Eif4a2 (Uncharacterized protein) in Cavia porcellus

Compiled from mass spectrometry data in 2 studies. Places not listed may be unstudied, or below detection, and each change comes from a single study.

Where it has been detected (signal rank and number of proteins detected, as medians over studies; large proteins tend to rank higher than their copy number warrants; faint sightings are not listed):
choroid [no. 230 of 6700 (1 study)]
retina [no. 310 of 6600 (1 study)]
cochlea [no. 230 of 1300 (1 study)]
sclera [no. 670 of 6100 (1 study)]